Mus musculus Kcnj3, G protein-activated inward rectifier potassium channel 1

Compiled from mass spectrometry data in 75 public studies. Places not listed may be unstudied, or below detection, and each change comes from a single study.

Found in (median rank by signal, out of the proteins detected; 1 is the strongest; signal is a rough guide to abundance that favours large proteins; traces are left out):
- cortex [no. 1900 of 6700 (1 study)]
- olfactory bulb [no. 1800 of 3600 (1 study)]
- right atrium [no. 2300 of 5500 (2 studies, 2200 to 2400)]
- left atrium [no. 2400 of 5300 (2 studies, 2300 to 2400)]
- cerebral cortex [no. 2800 of 6600 (9 studies, middle half 2500 to 3500)]
- hippocampus [no. 2700 of 5300 (23 studies, middle half 2400 to 2900)]
- dentate gyrus [no. 2400 of 3800 (2 studies, 1800 to 2900)]
- brain [no. 3400 of 6600 (20 studies, middle half 2700 to 3800)]
- cerebellum [no. 3600 of 6900 (3 studies, 2600 to 3800)]
- frontal cortex [no. 3300 of 5400 (2 studies, 2400 to 4200)]
- prefrontal cortex [no. 3600 of 6300 (2 studies, 2900 to 4300)]
- cultured hippocampal neurons [no. 3000 of 4400 (1 study)]
- thalamus [no. 4400 of 8800 (1 study)]
- cardiomyocytes [no. 3600 of 5500 (1 study)]
- hippocampal neurons [no. 4400 of 8000 (1 study)]
- nucleus accumbens [no. 3700 of 5400 (1 study)]
- heart [no. 4100 of 6000 (1 study)]
- primary neurons [no. 5300 of 9200 (1 study)]
- cortical neurons [no. 5800 of 8600 (1 study)]

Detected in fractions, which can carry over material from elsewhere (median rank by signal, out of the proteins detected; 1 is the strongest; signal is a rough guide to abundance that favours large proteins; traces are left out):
- hippocampus, synaptosomes [no. 1900 of 8100 (1 study)]
- cerebral cortex, synaptosomes [no. 2200 of 8100 (1 study)]

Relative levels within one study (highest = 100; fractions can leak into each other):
- right atrium 100, left atrium 86, right ventricle 4
- cerebral cortex 100, hippocampus 95, cerebellum 47

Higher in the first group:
- 4 weeks vs 1 week of age [brain of C57BL/6J mice]: 2.5-fold (n=9)

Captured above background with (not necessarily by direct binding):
- astrocyte TurboID endfoot pull-down vs tdTomato control pull-down, both PBS-injected [streptavidin pull-downs of biotinylated proteins from isolated cortical blood vessels of adult mice with astrocyte-specific AAV expression]: quantified only in TurboID PBS (n=3)
- astrocyte TurboID endfoot pull-down vs tdTomato control pull-down, both LPS-injected [streptavidin pull-downs of biotinylated proteins from isolated cortical blood vessels of adult mice with astrocyte-specific AAV expression]: quantified only in TurboID LPS (n=3)
- anti-Menin pull-down vs control IgG pull-down [cerebral cortex of E18.5 mouse embryos]: quantified only in Menin IP (n=2)
- SNCA BioID pull-down vs luciferase BioID control [BioID streptavidin pull-downs from cultured mouse cortical neurons]: 2.5-fold (n=3)
- NRXN1 BioID pull-down vs luciferase BioID control [BioID streptavidin pull-downs from cultured mouse cortical neurons]: 2.7-fold (n=3)
- PSD95 intrabody-TurboID vs control TurboID, AppNL-G-F mice, 1 month [biotinylated proteins captured from hippocampal CA1 pyramidal neurons of mice]: 2.3-fold (n=4)
- PSD95 intrabody-TurboID vs control TurboID, wild-type mice, 6 months [biotinylated proteins captured from hippocampal CA1 pyramidal neurons of mice]: 2.5-fold (n=4)
- PSD-targeted TurboID vs no TurboID [streptavidin pull-downs from somatosensory cortex of Tlx3-Cre mice (layer 5 IT neurons)]: 2.2-fold (n=2)

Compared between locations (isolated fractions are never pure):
- right atrium vs right ventricle [heart tissue of mice]: 22-fold higher (n=3)

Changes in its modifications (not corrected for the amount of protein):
- S385 phosphorylation (P63250): high KCl (56 mM, 5 min) vs low KCl (5.6 mM, 5 min) [cultured hippocampal neurons from mouse embryos (DIV21)]: 1.5-fold lower (n=4)
- S447 phosphorylation (P63250): high KCl (56 mM, 5 min) vs low KCl (5.6 mM, 5 min) [cultured hippocampal neurons from mouse embryos (DIV21)]: 2.6-fold lower (n=4)
- T423+S424 phosphorylation (P63250): TrkC D240A;D242A knock-in vs wild type [hippocampus of 4-week-old mice]: 1.4-fold higher (n=4)